## VPS29, Vacuolar protein sorting-associated protein 29 in Macaca mulatta

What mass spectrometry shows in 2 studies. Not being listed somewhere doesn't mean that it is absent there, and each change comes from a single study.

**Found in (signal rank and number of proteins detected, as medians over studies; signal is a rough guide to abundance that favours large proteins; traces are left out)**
* superior temporal gyrus  no. 850 of 6000 (1 study)
* frontal pole  no. 910 of 6000 (1 study)
* hippocampus  no. 940 of 5800 (1 study)
* hypothalamus  no. 980 of 6100 (1 study)
* adrenal gland  no. 1100 of 7100 (1 study)
* cecum  no. 1000 of 6500 (1 study)
* supramarginal gyrus  no. 1000 of 6200 (1 study)
* ileocecum  no. 1000 of 5300 (1 study)
* fallopian tube  no. 1200 of 6400 (1 study)
* stomach  no. 1200 of 6600 (1 study)
* kidney  no. 1200 of 5900 (1 study)
* lung  no. 1200 of 6200 (1 study)
* uterus  no. 1200 of 4800 (1 study)
* facial skin  no. 1000 of 3400 (1 study)
* primary visual cortex  no. 600 of 1200 (1 study)
* thymus  no. 1600 of 6800 (1 study)
* entorhinal cortex  no. 720 of 1300 (1 study)
* carotid artery  no. 1400 of 4500 (1 study)
* pancreas  no. 1600 of 5300 (1 study)
* duodenum  no. 1700 of 5900 (1 study)
* aortic arch  no. 1600 of 4800 (1 study)
* dorsolateral prefrontal cortex  no. 750 of 1100 (1 study)
* liver  no. 1600 of 4900 (1 study)
* ovary  no. 1600 of 4400 (1 study)
* spleen  no. 1900 of 6400 (1 study)
* femoral artery  no. 1400 of 3500 (1 study)
* thyroid gland  no. 1900 of 5000 (1 study)
* pituitary gland  no. 2300 of 7200 (1 study)
* heart  no. 1600 of 3300 (1 study)
* skin of back  no. 2200 of 5300 (1 study)
* skeletal muscle  no. 1400 of 2000 (1 study)
* femoral vein  no. 2200 of 3300 (1 study)